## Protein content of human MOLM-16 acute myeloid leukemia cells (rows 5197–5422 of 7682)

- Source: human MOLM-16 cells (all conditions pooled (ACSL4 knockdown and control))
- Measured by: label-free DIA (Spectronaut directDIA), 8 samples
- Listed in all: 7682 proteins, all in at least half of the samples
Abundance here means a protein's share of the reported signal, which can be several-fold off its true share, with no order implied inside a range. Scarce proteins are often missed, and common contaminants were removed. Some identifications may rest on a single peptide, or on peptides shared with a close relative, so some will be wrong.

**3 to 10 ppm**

- ABHD17B
- ACAP1
- ACSS1
- ACTR5
- ADARB1
- AGPAT1
- AKT1S1
- ALDH1A3
- ALG6
- ANAPC15
- ANPEP
- APOL2
- ARG2
- ASB6
- ATG4C
- ATM
- ATP7B
- ATPAF2
- ATRX
- AXL
- BAD
- BAG2
- BAIAP2L1
- BCAP29
- BCL2L1
- BCL2L11
- BDH1
- BET1L
- BLM
- BLTP2
- BRD2
- C1orf159
- C3orf38
- CBS
- CBX4
- CBX8
- CCDC117
- CCDC127
- CCDC174
- CCM2
- CCNDBP1
- CDK2AP1
- CEP131
- CEP192
- CHD2
- CHML
- CHST14
- CIAO2B
- CIAO3
- CMC2
- CMIP
- CNPY4
- COMMD7
- CRADD
- CRAT
- CRLS1
- CTCF
- CTSW
- CUX1
- CYTH1
- DAGLB
- DBNL
- DENND6A
- DERPC
- DFFB
- DOLPP1
- DOP1B
- DPAGT1
- DSCC1
- EEF1AKMT2
- EGLN1
- ENPP3
- taurus) similar to Complement C4-A precursor (ENSEMBL:ENSBTAP00000007350)
- taurus) 12 kDa protein (ENSEMBL:ENSBTAP00000014147)
- ERCC1
- ESRRA
- EXT2
- FAM117B
- FAM118B
- FBRS
- FBXO11
- FDX2
- GCAT
- GGCX
- GON4L
- GPAT4
- GPN2
- GTPBP6
- HAUS4
- HDAC8
- HERC1
- HMG20B
- HOMEZ
- HPS4
- IAH1
- IFT74
- IGFBP7
- IKZF3
- KBTBD4
- KDM3A
- KRT18
- LIPE
- LLGL1
- MAP3K11
- MAP4K2
- MCUR1
- ME1
- MEF2D
- MEX3B
- MINDY3
- MIS18BP1
- MLST8
- MOCS3
- MON1B
- MRM2
- MT-ND5
- MTERF2
- NAAA
- NABP1
- NAXD
- NDOR1
- NFATC2
- NFRKB
- NISCH
- NPEPL1
- NPRL3
- NRGN
- NSRP1
- NUDT15
- OBI1
- OTUD4
- PAXIP1
- PCGF1
- PCNT
- PGM1
- PHF2
- PIAS1
- PIM1
- PM20D2
- POLE2
- PPP1R3D
- PRPF18
- Uncharacterized protein FLJ45252 (Q6ZSR9)
- RAB27B
- RAB32
- RABEP1
- RAD51C
- RAD9A
- RB1CC1
- RBL1
- RBM45
- RETSAT
- RILPL2
- RIPK2
- RRAGA
- RRS1
- RWDD1
- SCRN2
- SDCBP2
- SELENOS
- SERPING1
- SESN2
- SFT2D3
- SLC38A10
- SLC39A11
- SLC39A7
- SLC4A1
- SLC52A2
- SLC67A1
- SP3
- SPIN4
- SPPL2A
- SRR
- STX10
- STX16
- SUOX
- SYNJ1
- TADA2B
- TANGO6
- TAX1BP1
- TBC1D17
- TBXAS1
- TMEM147
- TMEM177
- TMEM179B
- TMSB4X
- TMUB1
- TPM1
- TRAF6
- TRAPPC2/TRAPPC2B
- TRAPPC6B
- TRAPPC8
- TRIM44
- TSPAN13
- TSPYL1
- TTC7B
- TUBB3
- UBAP2
- UCHL3
- UFSP2
- UIMC1
- ULK1
- USP27X
- USP33
- UXS1
- WDR55
- WDR59
- XRCC3
- ZBED1
- ZBTB2
- ZBTB48
- ZC3H12D
- ZCCHC9
- ZDHHC13
- ZMYM1
- ZNF217
- ZNF22
- ZNF276
- ZNF280C
- ZNF292
- ZNF443
- ZNF579
- ZNF740
- ZNF888
- ZP2
- ZSWIM8